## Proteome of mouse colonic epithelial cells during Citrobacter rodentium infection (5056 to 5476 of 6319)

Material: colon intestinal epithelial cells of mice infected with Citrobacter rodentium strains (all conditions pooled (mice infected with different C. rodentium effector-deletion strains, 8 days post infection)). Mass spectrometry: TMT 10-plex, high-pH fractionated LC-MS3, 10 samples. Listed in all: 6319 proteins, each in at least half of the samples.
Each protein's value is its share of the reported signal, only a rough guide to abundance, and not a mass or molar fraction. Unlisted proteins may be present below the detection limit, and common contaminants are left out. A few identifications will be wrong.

5056. Gdap2 Ganglioside-induced differentiation-associated protein 2	20 ppm
5057. Q9CYS6 Uncharacterized protein C2orf72 homolog	20 ppm
5058. Yif1a Protein YIF1A	20 ppm
5059. Cdk2ap2 Cyclin-dependent kinase 2-associated protein 2	20 ppm
5060. Rb1cc1 RB1-inducible coiled-coil protein 1	20 ppm
5061. Kti12 Protein KTI12 homolog	20 ppm
5062. Vtn Vitronectin	20 ppm
5063. Atpsckmt ATP synthase subunit C lysine N-methyltransferase	20 ppm
5064. Med25 Mediator of RNA polymerase II transcription subunit 25	20 ppm
5065. Clic4 Chloride intracellular channel protein 4	20 ppm
5066. Cbl E3 ubiquitin-protein ligase CBL	20 ppm
5067. Ampd3 AMP deaminase 3	20 ppm
5068. Cyth1 Cytohesin-1	20 ppm
5069. ROD_03421 Putative exported virulence protein from Citrobacter rodentium	20 ppm
5070. Ifit1 Antiviral innate immune response effector IFIT1	20 ppm
5071. Cln5 Bis(monoacylglycero)phosphate synthase CLN5	20 ppm
5072. Msto1 Protein misato homolog 1	20 ppm
5073. Poglut2 Protein O-glucosyltransferase 2	20 ppm
5074. Nmnat1 Nicotinamide/nicotinic acid mononucleotide adenylyltransferase 1	20 ppm
5075. ROD_18851 Putative membrane protein from Citrobacter rodentium	20 ppm
5076. tpiA Triosephosphate isomerase from Citrobacter rodentium	20 ppm
5077. Rab12 Ras-related protein Rab-12	20 ppm
5078. Pdcd10 Programmed cell death protein 10	20 ppm
5079. Tubgcp3 Gamma-tubulin complex component 3	20 ppm
5080. fabD Malonyl CoA-acyl carrier protein transacylase from Citrobacter rodentium	20 ppm
5081. ompF Outer membrane protein F from Citrobacter rodentium	20 ppm
5082. Ptgr1 Prostaglandin reductase 1	20 ppm
5083. Mbtd1 MBT domain-containing protein 1	20 ppm
5084. Mfsd1 Lysosomal dipeptide transporter MFSD1	20 ppm
5085. Ssbp3 Single-stranded DNA-binding protein 3	20 ppm
5086. Ubr1 E3 ubiquitin-protein ligase UBR1	20 ppm
5087. Nkiras2 NF-kappa-B inhibitor-interacting Ras-like protein 2	20 ppm
5088. Sephs1 Selenide, water dikinase 1	19 ppm
5089. Dtd1 D-aminoacyl-tRNA deacylase 1	19 ppm
5090. Clstn1 Calsyntenin-1	19 ppm
5091. Sh3d19 SH3 domain-containing protein 19	19 ppm
5092. Ankrd46 Ankyrin repeat domain-containing protein 46	19 ppm
5093. Med27 Mediator of RNA polymerase II transcription subunit 27	19 ppm
5094. rpsQ 30S ribosomal protein S17 from Citrobacter rodentium	19 ppm
5095. Psd3 PH and SEC7 domain-containing protein 3	19 ppm
5096. Actr1b Beta-centractin	19 ppm
5097. Epha2 Ephrin type-A receptor 2	19 ppm
5098. Fam120c Constitutive coactivator of PPAR-gamma-like protein 2	19 ppm
5099. Extl3 Exostosin-like 3	19 ppm
5100. S100a8 Protein S100-A8	19 ppm
5101. Rab17 Ras-related protein Rab-17	19 ppm
5102. Ntmt1 N-terminal Xaa-Pro-Lys N-methyltransferase 1	19 ppm
5103. Zkscan1 Zinc finger protein with KRAB and SCAN domains 1	19 ppm
5104. Twf2 Twinfilin-2	19 ppm
5105. thrS Threonine--tRNA ligase from Citrobacter rodentium	19 ppm
5106. Lcn2 Neutrophil gelatinase-associated lipocalin	19 ppm
5107. Chmp1b1 Charged multivesicular body protein 1B1	19 ppm
5108. Nxt1 NTF2-related export protein 1	19 ppm
5109. Slc66a3 Solute carrier family 66 member 3	19 ppm
5110. ompW Outer membrane protein W from Citrobacter rodentium	19 ppm
5111. Mtrf1 Peptide chain release factor 1, mitochondrial	19 ppm
5112. pfkA ATP-dependent 6-phosphofructokinase from Citrobacter rodentium	19 ppm
5113. Cx3cl1 Fractalkine	19 ppm
5114. Met Hepatocyte growth factor receptor	19 ppm
5115. Naaladl1 Aminopeptidase NAALADL1	19 ppm
5116. Carm1 Histone-arginine methyltransferase CARM1	19 ppm
5117. Bpgm Bisphosphoglycerate mutase	19 ppm
5118. Prelid3b PRELI domain containing protein 3B	19 ppm
5119. Atm Serine-protein kinase ATM	19 ppm
5120. Lipa Lysosomal acid lipase/cholesteryl ester hydrolase	19 ppm
5121. Siae Sialate O-acetylesterase	19 ppm
5122. Zgpat Zinc finger CCCH-type with G patch domain-containing protein	19 ppm
5123. Abcd4 Lysosomal cobalamin transporter ABCD4	19 ppm
5124. Lpgat1 Acyl-CoA:lysophosphatidylglycerol acyltransferase 1	19 ppm
5125. Vps25 Vacuolar protein-sorting-associated protein 25	19 ppm
5126. Q3U6N9 UPF0488 protein C8orf33 homolog	19 ppm
5127. Fhip2a FHF complex subunit HOOK interacting protein 2A	19 ppm
5128. Snap47 Synaptosomal-associated protein 47	19 ppm
5129. Nek9 Serine/threonine-protein kinase Nek9	19 ppm
5130. Spta1 Spectrin alpha chain, erythrocytic 1	19 ppm
5131. Retnlb Resistin-like beta	19 ppm
5132. Gnpda1 Glucosamine-6-phosphate deaminase 1	19 ppm
5133. Cbll1 E3 ubiquitin-protein ligase Hakai	19 ppm
5134. Msl3 MSL complex subunit 3	19 ppm
5135. Gyg1 Glycogenin-1	19 ppm
5136. Lipt2 Octanoyl-[acyl-carrier-protein]:protein N-octanoyltransferase LIPT2, mitochondrial	19 ppm
5137. Uri1 Unconventional prefoldin RPB5 interactor	19 ppm
5138. Mrpl35 Large ribosomal subunit protein bL35m	19 ppm
5139. Tcf7l2 Transcription factor 7-like 2	19 ppm
5140. Sfr1 Swi5-dependent recombination DNA repair protein 1 homolog	19 ppm
5141. Cdkn1b Cyclin-dependent kinase inhibitor 1B	19 ppm
5142. nlpB Outer membrane protein assembly factor BamC from Citrobacter rodentium	19 ppm
5143. Rxylt1 Ribitol-5-phosphate xylosyltransferase 1	19 ppm
5144. Pla2g4f Cytosolic phospholipase A2 zeta	19 ppm
5145. Cox11 Cytochrome c oxidase assembly protein COX11, mitochondrial	19 ppm
5146. Znf24 Zinc finger protein 24	19 ppm
5147. Stat5a Signal transducer and activator of transcription 5A	19 ppm
5148. Git2 ARF GTPase-activating protein GIT2	19 ppm
5149. pta Phosphate acetyltransferase from Citrobacter rodentium	19 ppm
5150. Oasl1 2'-5'-oligoadenylate synthase-like protein 1	19 ppm
5151. Nt5c1a Cytosolic 5'-nucleotidase 1A	19 ppm
5152. Osbpl2 Oxysterol-binding protein-related protein 2	19 ppm
5153. Eif2b4 Translation initiation factor eIF2B subunit delta	19 ppm
5154. Znf618 Zinc finger protein 618	18 ppm
5155. Kif2c Kinesin-like protein KIF2C	18 ppm
5156. purC Phosphoribosylaminoimidazole-succinocarboxamide synthase from Citrobacter rodentium	18 ppm
5157. Cyba Cytochrome b-245 light chain	18 ppm
5158. Gtf2a2 Transcription initiation factor IIA subunit 2	18 ppm
5159. Plce1 1-phosphatidylinositol 4,5-bisphosphate phosphodiesterase epsilon-1	18 ppm
5160. Arid4b AT-rich interactive domain-containing protein 4B	18 ppm
5161. Abhd17c Alpha/beta hydrolase domain-containing protein 17C	18 ppm
5162. Rell1 RELT-like protein 1	18 ppm
5163. Eif2b2 Translation initiation factor eIF2B subunit beta	18 ppm
5164. Fbln2 Fibulin-2	18 ppm
5165. Tbrg1 Transforming growth factor beta regulator 1	18 ppm
5166. Trappc13 Trafficking protein particle complex subunit 13	18 ppm
5167. Bmp2k BMP-2-inducible protein kinase	18 ppm
5168. ROD_05291 Nucleoid-associated protein ROD_05291 from Citrobacter rodentium	18 ppm
5169. Kat8 Histone acetyltransferase KAT8	18 ppm
5170. rpsN 30S ribosomal protein S14 from Citrobacter rodentium	18 ppm
5171. Trim65 E3 ubiquitin-protein ligase TRIM65	18 ppm
5172. Tcaf2 TRPM8 channel-associated factor 2	18 ppm
5173. Rpp30 Ribonuclease P protein subunit p30	18 ppm
5174. Tnpo2 Transportin-2	18 ppm
5175. dapD 2,3,4,5-tetrahydropyridine-2,6-dicarboxylate N-succinyltransferase from Citrobacter rodentium	18 ppm
5176. Leprot Leptin receptor gene-related protein	18 ppm
5177. Dapk2 Death-associated protein kinase 2	18 ppm
5178. serC Phosphoserine aminotransferase from Citrobacter rodentium	18 ppm
5179. ROD_00481 ISCro4 transposase from Citrobacter rodentium	18 ppm
5180. Fgl2 Fibroleukin	18 ppm
5181. Gga3 ADP-ribosylation factor-binding protein GGA3	18 ppm
5182. Dcaf5 DDB1- and CUL4-associated factor 5	18 ppm
5183. Eri1 3'-5' exoribonuclease 1	18 ppm
5184. bcp Putative peroxiredoxin (Bacterioferritin comigratory protein) from Citrobacter rodentium	18 ppm
5185. Med28 Mediator of RNA polymerase II transcription subunit 28	18 ppm
5186. Tomm5 Mitochondrial import receptor subunit TOM5 homolog	18 ppm
5187. Fbxo4 F-box only protein 4	18 ppm
5188. Lancl2 LanC-like protein 2	18 ppm
5189. ROD_27471 UPF0381 protein YfcZ from Citrobacter rodentium	18 ppm
5190. Slc25a19 Mitochondrial thiamine pyrophosphate carrier	18 ppm
5191. Brwd3 Bromodomain and WD repeat-containing protein 3	18 ppm
5192. Fmo4 Dimethylaniline monooxygenase [N-oxide-forming] 4	18 ppm
5193. Pign GPI ethanolamine phosphate transferase 1	18 ppm
5194. Sirt7 NAD-dependent protein deacetylase sirtuin-7	18 ppm
5195. Abo Histo-blood group ABO system transferase	18 ppm
5196. Kif23 Kinesin-like protein KIF23	18 ppm
5197. Mug1 Murinoglobulin-1	18 ppm
5198. Pja1 E3 ubiquitin-protein ligase Praja-1	18 ppm
5199. Prkrip1 PRKR-interacting protein 1	18 ppm
5200. Rhbdl2 Rhomboid-related protein 2	18 ppm
5201. Sdad1 Protein SDA1 homolog	18 ppm
5202. Prelid1 PRELI domain-containing protein 1, mitochondrial	18 ppm
5203. Ppp1r13b Apoptosis-stimulating of p53 protein 1	18 ppm
5204. Adrm1 Proteasomal ubiquitin receptor ADRM1	18 ppm
5205. Nudt13 NAD(P)H pyrophosphatase NUDT13, mitochondrial	18 ppm
5206. Slc15a1 Solute carrier family 15 member 1	18 ppm
5207. Mmp14 Matrix metalloproteinase-14	18 ppm
5208. Vps37c Vacuolar protein sorting-associated protein 37C	18 ppm
5209. Tbc1d10a TBC1 domain family member 10A	18 ppm
5210. Nherf2 Na(+)/H(+) exchange regulatory cofactor NHE-RF2	18 ppm
5211. Ranbp10 Ran-binding protein 10	18 ppm
5212. Gsdme Gasdermin-E	18 ppm
5213. Als2 Alsin	18 ppm
5214. Rbm33 RNA-binding protein 33	18 ppm
5215. Napepld N-acyl-phosphatidylethanolamine-hydrolyzing phospholipase D	18 ppm
5216. Chkb Choline/ethanolamine kinase	18 ppm
5217. Sbno1 Protein strawberry notch homolog 1	18 ppm
5218. Atxn10 Ataxin-10	18 ppm
5219. Foxa2 Hepatocyte nuclear factor 3-beta	18 ppm
5220. Rab13 Ras-related protein Rab-13	18 ppm
5221. phoP Two-component response regulator from Citrobacter rodentium	18 ppm
5222. Kmt5c Histone-lysine N-methyltransferase KMT5C	18 ppm
5223. Med21 Mediator of RNA polymerase II transcription subunit 21	18 ppm
5224. Ndst1 Bifunctional heparan sulfate N-deacetylase/N-sulfotransferase 1	18 ppm
5225. Psmb9 Proteasome subunit beta type-9	18 ppm
5226. ROD_19051 Probable transcriptional regulatory protein ROD_19051 from Citrobacter rodentium	17 ppm
5227. Srp19 Signal recognition particle 19 kDa protein	17 ppm
5228. Phpt1 14 kDa phosphohistidine phosphatase	17 ppm
5229. Fut11 GDP-fucose protein O-fucosyltransferase 4	17 ppm
5230. Ccdc43 Coiled-coil domain-containing protein 43	17 ppm
5231. Taf6l TAF6-like RNA polymerase II p300/CBP-associated factor-associated factor 65 kDa subunit 6L	17 ppm
5232. Tor4a Torsin-4A	17 ppm
5233. Nqo2 Ribosyldihydronicotinamide dehydrogenase [quinone]	17 ppm
5234. Ttc9c Tetratricopeptide repeat protein 9C	17 ppm
5235. Osbpl3 Oxysterol-binding protein-related protein 3	17 ppm
5236. ihfA Integration host factor subunit alpha from Citrobacter rodentium	17 ppm
5237. trxA Thioredoxin from Citrobacter rodentium	17 ppm
5238. Hspb6 Heat shock protein beta-6	17 ppm
5239. Serinc5 Serine incorporator 5	17 ppm
5240. Fnbp1l Formin-binding protein 1-like	17 ppm
5241. Cxxc1 CXXC-type zinc finger protein 1	17 ppm
5242. potD Putrescine-binding periplasmic protein from Citrobacter rodentium	17 ppm
5243. Bad Bcl2-associated agonist of cell death	17 ppm
5244. sitA Iron ABC transporter, substrate-binding protein from Citrobacter rodentium	17 ppm
5245. Tmem62 Transmembrane protein 62	17 ppm
5246. Scg5 Neuroendocrine protein 7B2	17 ppm
5247. Itih4 Inter alpha-trypsin inhibitor, heavy chain 4	17 ppm
5248. Lpin3 Phosphatidate phosphatase LPIN3	17 ppm
5249. map Methionine aminopeptidase from Citrobacter rodentium	17 ppm
5250. Taok1 Serine/threonine-protein kinase TAO1	17 ppm
5251. fldA Flavodoxin from Citrobacter rodentium	17 ppm
5252. Trmt11 tRNA (guanine(10)-N(2))-methyltransferase TRMT11	17 ppm
5253. Atp23 Mitochondrial inner membrane protease ATP23 homolog	17 ppm
5254. Trim21 E3 ubiquitin-protein ligase TRIM21	17 ppm
5255. Znf652 Zinc finger protein 652	17 ppm
5256. Nudt7 Peroxisomal coenzyme A diphosphatase NUDT7	17 ppm
5257. Serpinf2 Alpha-2-antiplasmin	17 ppm
5258. Srd5a3 Polyprenal reductase	17 ppm
5259. Exosc2 Exosome complex component RRP4	17 ppm
5260. Q8R092 Protein C1orf43 homolog	17 ppm
5261. Usp46 Ubiquitin carboxyl-terminal hydrolase 46	17 ppm
5262. Akr1c6 Estradiol 17 beta-dehydrogenase 5	17 ppm
5263. Chpt1 Cholinephosphotransferase 1	17 ppm
5264. Cep135 Centrosomal protein of 135 kDa	17 ppm
5265. Liph Lipase member H	17 ppm
5266. Ada Adenosine deaminase	17 ppm
5267. rplV 50S ribosomal protein L22 from Citrobacter rodentium	17 ppm
5268. Mrpl34 Large ribosomal subunit protein bL34m	17 ppm
5269. Fchsd2 F-BAR and double SH3 domains protein 2	17 ppm
5270. Sp100 Nuclear autoantigen Sp-100	17 ppm
5271. Dock8 Dedicator of cytokinesis protein 8	17 ppm
5272. Espn Espin	17 ppm
5273. Vps54 Vacuolar protein sorting-associated protein 54	17 ppm
5274. Ppfia2 Liprin-alpha-2	17 ppm
5275. Denr Density-regulated protein	17 ppm
5276. prlC Oligopeptidase A from Citrobacter rodentium	17 ppm
5277. Zfand2b AN1-type zinc finger protein 2B	17 ppm
5278. Pigb GPI alpha-1,2-mannosyltransferase 3	17 ppm
5279. Rbmx2 RNA-binding motif protein, X-linked 2	17 ppm
5280. Fastkd5 FAST kinase domain-containing protein 5, mitochondrial	17 ppm
5281. Rraga Ras-related GTP-binding protein A	17 ppm
5282. Sts Steryl-sulfatase	17 ppm
5283. Pik3c3 Phosphatidylinositol 3-kinase catalytic subunit type 3	17 ppm
5284. Prnp Major prion protein	17 ppm
5285. Degs1 Sphingolipid delta(4)-desaturase DES1	17 ppm
5286. Bicral BRD4-interacting chromatin-remodeling complex-associated protein-like	17 ppm
5287. Setd1b Histone-lysine N-methyltransferase SETD1B	17 ppm
5288. N4bp2l2 NEDD4-binding protein 2-like 2	17 ppm
5289. Jmjd8 JmjC domain-containing protein 8	17 ppm
5290. Tlk1 Serine/threonine-protein kinase tousled-like 1	16 ppm
5291. Mettl15 12S rRNA N(4)-cytidine methyltransferase METTL15	16 ppm
5292. Wwox WW domain-containing oxidoreductase	16 ppm
5293. ROD_21451 UPF0265 protein ROD_21451 from Citrobacter rodentium	16 ppm
5294. Senp7 Sentrin-specific protease 7	16 ppm
5295. Nck1 SH2/SH3 adapter protein Nck1	16 ppm
5296. Borcs6 BLOC-1-related complex subunit 6	16 ppm
5297. Capn7 Calpain-7	16 ppm
5298. Heatr5a HEAT repeat-containing protein 5A	16 ppm
5299. Tmem127 Transmembrane protein 127	16 ppm
5300. Creld1 Protein disulfide isomerase Creld1	16 ppm
5301. Fnta Protein farnesyltransferase/geranylgeranyltransferase type-1 subunit alpha	16 ppm
5302. Smap Small acidic protein	16 ppm
5303. Yif1b Protein YIF1B	16 ppm
5304. Saal1 Protein SAAL1	16 ppm
5305. rpsR 30S ribosomal protein S18 from Citrobacter rodentium	16 ppm
5306. Fto Alpha-ketoglutarate-dependent dioxygenase FTO	16 ppm
5307. Ciao1 Probable cytosolic iron-sulfur protein assembly protein CIAO1	16 ppm
5308. Gdi1 Rab GDP dissociation inhibitor alpha	16 ppm
5309. adk Adenylate kinase from Citrobacter rodentium	16 ppm
5310. Fas Tumor necrosis factor receptor superfamily member 6	16 ppm
5311. Cyfip2 Cytoplasmic FMR1-interacting protein 2	16 ppm
5312. Sema5a Semaphorin-5A	16 ppm
5313. Cmip C-Maf-inducing protein	16 ppm
5314. Mcts1 Malignant T-cell-amplified sequence 1	16 ppm
5315. Uck2 Uridine-cytidine kinase 2	16 ppm
5316. Msrb2 Methionine-R-sulfoxide reductase B2, mitochondrial	16 ppm
5317. Cntrob Centrobin	16 ppm
5318. Igsf3 Immunoglobulin superfamily member 3	16 ppm
5319. osmE Osmotically inducible lipoprotein E from Citrobacter rodentium	16 ppm
5320. carB Carbamoyl-phosphate synthase large chain from Citrobacter rodentium	16 ppm
5321. Ido1 Indoleamine 2,3-dioxygenase 1	16 ppm
5322. carA Carbamoyl-phosphate synthase small chain from Citrobacter rodentium	16 ppm
5323. Usp48 Ubiquitin carboxyl-terminal hydrolase 48	16 ppm
5324. glnH Glutamine ABC transporter, substrate-binding protein from Citrobacter rodentium	16 ppm
5325. gltI Glutamate/aspartate ABC transporter,substrate-binding protein from Citrobacter rodentium	16 ppm
5326. Ampd2 AMP deaminase 2	16 ppm
5327. Dcp2 m7GpppN-mRNA hydrolase	16 ppm
5328. Sidt2 SID1 transmembrane family member 2	16 ppm
5329. Ing5 Inhibitor of growth protein 5	16 ppm
5330. Fam91a1 Protein FAM91A1	16 ppm
5331. Plxna2 Plexin-A2	16 ppm
5332. ptsH Phosphocarrier protein HPr from Citrobacter rodentium	16 ppm
5333. Akap8l A-kinase anchor protein 8-like	16 ppm
5334. Crocc Rootletin	16 ppm
5335. Dclk1 Serine/threonine-protein kinase DCLK1	16 ppm
5336. Nos1ap Carboxyl-terminal PDZ ligand of neuronal nitric oxide synthase protein	16 ppm
5337. Itgb2 Integrin beta-2	16 ppm
5338. Lrrc26 Leucine-rich repeat-containing protein 26	16 ppm
5339. Lrig1 Leucine-rich repeats and immunoglobulin-like domains protein 1	16 ppm
5340. Suv39h2 Histone-lysine N-methyltransferase SUV39H2	16 ppm
5341. Tada1 Transcriptional adapter 1	16 ppm
5342. Pcmtd1 Protein-L-isoaspartate O-methyltransferase domain-containing protein 1	16 ppm
5343. Ndfip2 NEDD4 family-interacting protein 2	16 ppm
5344. Hnf4g Hepatocyte nuclear factor 4-gamma	16 ppm
5345. Pdzk1ip1 PDZK1-interacting protein 1	16 ppm
5346. Arhgap11a Rho GTPase-activating protein 11A	16 ppm
5347. sucB Dihydrolipoyllysine-residue succinyltransferase component of 2-oxoglutarate dehydrogenase complex from Citrobacter rodentium	16 ppm
5348. Ramac RNA guanine-N7 methyltransferase activating subunit	16 ppm
5349. Ldb3 LIM domain-binding protein 3	16 ppm
5350. Eif2d Eukaryotic translation initiation factor 2D	16 ppm
5351. Pmf1 Polyamine-modulated factor 1	16 ppm
5352. Lgals2 Galectin-2	16 ppm
5353. Tbc1d10b TBC1 domain family member 10B	16 ppm
5354. Haus7 HAUS augmin-like complex subunit 7	16 ppm
5355. Kmt5a N-lysine methyltransferase KMT5A	16 ppm
5356. Stat2 Signal transducer and activator of transcription 2	16 ppm
5357. rp9 Retinitis pigmentosa 9 protein homolog	16 ppm
5358. Ptpa Serine/threonine-protein phosphatase 2A activator	16 ppm
5359. Pcbd1 Pterin-4-alpha-carbinolamine dehydratase	16 ppm
5360. Stxbp1 Syntaxin-binding protein 1	16 ppm
5361. Atg5 Autophagy protein 5	16 ppm
5362. Gmfb Glia maturation factor beta	16 ppm
5363. Mapk9 Mitogen-activated protein kinase 9	16 ppm
5364. Tusc3 Dolichyl-diphosphooligosaccharide--protein glycosyltransferase subunit TUSC3	16 ppm
5365. Sparc SPARC	16 ppm
5366. guaA GMP synthase [glutamine-hydrolyzing] from Citrobacter rodentium	16 ppm
5367. Echdc3 Enoyl-CoA hydratase domain-containing protein 3, mitochondrial	16 ppm
5368. Nsl1 Kinetochore-associated protein NSL1 homolog	16 ppm
5369. Elane Neutrophil elastase	15 ppm
5370. Ikbke Inhibitor of nuclear factor kappa-B kinase subunit epsilon	15 ppm
5371. Tmtc4 Protein O-mannosyl-transferase TMTC4	15 ppm
5372. Ncoa3 Nuclear receptor coactivator 3	15 ppm
5373. Armc6 Armadillo repeat-containing protein 6	15 ppm
5374. Emc6 ER membrane protein complex subunit 6	15 ppm
5375. Aff4 AF4/FMR2 family member 4	15 ppm
5376. Bmpr2 Bone morphogenetic protein receptor type-2	15 ppm
5377. N4bp3 NEDD4-binding protein 3	15 ppm
5378. Slc25a29 Mitochondrial basic amino acids transporter	15 ppm
5379. Jtb Protein JTB	15 ppm
5380. leuS Leucine--tRNA ligase from Citrobacter rodentium	15 ppm
5381. Pnpo Pyridoxine-5'-phosphate oxidase	15 ppm
5382. Ncoa1 Nuclear receptor coactivator 1	15 ppm
5383. gltB Glutamate synthase from Citrobacter rodentium	15 ppm
5384. rpmE 50S ribosomal protein L31 from Citrobacter rodentium	15 ppm
5385. ROD_46281 Putative organic solvent tolerance protein from Citrobacter rodentium	15 ppm
5386. Bag4 BAG family molecular chaperone regulator 4	15 ppm
5387. H2-T23 H-2 class I histocompatibility antigen, D-37 alpha chain	15 ppm
5388. Scg2 Secretogranin-2	15 ppm
5389. Ints15 Integrator complex subunit 15	15 ppm
5390. Ccdc61 Centrosomal protein CCDC61	15 ppm
5391. Pla2g15 Lysosomal phospholipase A and acyltransferase	15 ppm
5392. Tinagl1 Tubulointerstitial nephritis antigen-like	15 ppm
5393. Q93FM7 LEE-encoded regulator from Citrobacter rodentium	15 ppm
5394. Hoga1 4-hydroxy-2-oxoglutarate aldolase, mitochondrial	15 ppm
5395. LRWD1 Leucine-rich repeat and WD repeat-containing protein 1	15 ppm
5396. Tbc1d9b TBC1 domain family member 9B	15 ppm
5397. Mrpl20 Large ribosomal subunit protein bL20m	15 ppm
5398. Mtmr1 Phosphatidylinositol-3-phosphate phosphatase MTMR1	15 ppm
5399. Supt4h1a Transcription elongation factor SPT4-A	15 ppm
5400. Tmem128 Transmembrane protein 128	15 ppm
5401. Muc1 Mucin-1	15 ppm
5402. Chmp7 Charged multivesicular body protein 7	15 ppm
5403. Camk2g Calcium/calmodulin-dependent protein kinase type II subunit gamma	15 ppm
5404. Vma12 Vacuolar ATPase assembly protein VMA12	15 ppm
5405. argH Argininosuccinate lyase from Citrobacter rodentium	15 ppm
5406. clpX ATP-dependent Clp protease ATP-binding subunit ClpX from Citrobacter rodentium	15 ppm
5407. Trim36 E3 ubiquitin-protein ligase Trim36	15 ppm
5408. Pde4d 3',5'-cyclic-AMP phosphodiesterase 4D	15 ppm
5409. slyB Outer membrane lipoprotein from Citrobacter rodentium	15 ppm
5410. Dhrsx Polyprenol dehydrogenase	15 ppm
5411. Pla2g12a Group XIIA secretory phospholipase A2	15 ppm
5412. Acd Adrenocortical dysplasia protein	15 ppm
5413. Eml2 Echinoderm microtubule-associated protein-like 2	15 ppm
5414. Epn1 Epsin-1	15 ppm
5415. Trub1 Pseudouridylate synthase TRUB1	15 ppm
5416. Nhsl1 NHS-like protein 1	15 ppm
5417. ROD_35531 Putative short chain dehydrogenase from Citrobacter rodentium	15 ppm
5418. Hgh1 Protein HGH1 homolog	15 ppm
5419. P06330 Ig heavy chain V region AC38 205.12	15 ppm
5420. Pcsk9 Proprotein convertase subtilisin/kexin type 9	15 ppm
5421. Irf3 Interferon regulatory factor 3	15 ppm
5422. Gng10 Guanine nucleotide-binding protein G(I)/G(S)/G(O) subunit gamma-10	15 ppm
5423. Actbl2 Beta-actin-like protein 2	15 ppm
5424. Brf1 Transcription factor IIIB 90 kDa subunit	15 ppm
5425. Alkbh3 Alpha-ketoglutarate-dependent dioxygenase alkB homolog 3	15 ppm
5426. Tmem129 E3 ubiquitin-protein ligase TM129	15 ppm
5427. Ncoa6 Nuclear receptor coactivator 6	15 ppm
5428. Vps33b Vacuolar protein sorting-associated protein 33B	15 ppm
5429. Spats2l SPATS2-like protein	15 ppm
5430. Inpp1 Inositol polyphosphate 1-phosphatase	15 ppm
5431. Ankrd11 Ankyrin repeat domain-containing protein 11	15 ppm
5432. Slc23a2 Solute carrier family 23 member 2	15 ppm
5433. Ago1 Protein argonaute-1	15 ppm
5434. Mga MAX gene-associated protein	15 ppm
5435. ptsG Glucose-specific PTS system IIBC component from Citrobacter rodentium	15 ppm
5436. Aoc3 Amine oxidase [copper-containing] 3	15 ppm
5437. Itgb3bp Centromere protein R	15 ppm
5438. Lipt1 Lipoyl amidotransferase LIPT1, mitochondrial	14 ppm
5439. Plekhh3 Pleckstrin homology domain-containing family H member 3	14 ppm
5440. lrp Leucine-responsive regulatory protein from Citrobacter rodentium	14 ppm
5441. Ppp1r37 Protein phosphatase 1 regulatory subunit 37	14 ppm
5442. hflK Protein HflK from Citrobacter rodentium	14 ppm
5443. accA Acetyl-coenzyme A carboxylase carboxyl transferase subunit alpha from Citrobacter rodentium	14 ppm
5444. Tmem143 Transmembrane protein 143	14 ppm
5445. Scrn2 Secernin-2	14 ppm
5446. Commd10 COMM domain-containing protein 10	14 ppm
5447. Rrp36 Ribosomal RNA processing protein 36 homolog	14 ppm
5448. Cstf2t Cleavage stimulation factor subunit 2 tau variant	14 ppm
5449. Pdcl Phosducin-like protein	14 ppm
5450. Txndc15 Thioredoxin domain-containing protein 15	14 ppm
5451. Tysnd1 Peroxisomal leader peptide-processing protease	14 ppm
5452. Wdr74 WD repeat-containing protein 74	14 ppm
5453. S100g Protein S100-G	14 ppm
5454. Ift20 Intraflagellar transport protein 20 homolog	14 ppm
5455. rpsI 30S ribosomal protein S9 from Citrobacter rodentium	14 ppm
5456. Scyl3 Protein-associating with the carboxyl-terminal domain of ezrin	14 ppm
5457. Stk3 Serine/threonine-protein kinase 3	14 ppm
5458. Tgfbr1 TGF-beta receptor type-1	14 ppm
5459. Cdx2 Homeobox protein CDX-2	14 ppm
5460. raiA Ribosome-associated inhibitor A from Citrobacter rodentium	14 ppm
5461. Orc4 Origin recognition complex subunit 4	14 ppm
5462. Piga Phosphatidylinositol N-acetylglucosaminyltransferase subunit A	14 ppm
5463. Fn3krp Ketosamine-3-kinase	14 ppm
5464. Uqcc3 Ubiquinol-cytochrome-c reductase complex assembly factor 3	14 ppm
5465. F3 Tissue factor	14 ppm
5466. Papola Poly(A) polymerase alpha	14 ppm
5467. ssb Single-stranded DNA-binding protein from Citrobacter rodentium	14 ppm
5468. Polr2f DNA-directed RNA polymerases I, II, and III subunit RPABC2	14 ppm
5469. Map3k5 Mitogen-activated protein kinase kinase kinase 5	14 ppm
5470. Mllt10 Protein AF-10	14 ppm
5471. Aph1a Gamma-secretase subunit APH-1A	14 ppm
5472. B3galt4 Beta-1,3-galactosyltransferase 4	14 ppm
5473. Nt5dc1 5'-nucleotidase domain-containing protein 1	14 ppm
5474. Ybx2 Y-box-binding protein 2	14 ppm
5475. Ccn1 CCN family member 1	14 ppm
5476. leuC 3-isopropylmalate dehydratase large subunit from Citrobacter rodentium	14 ppm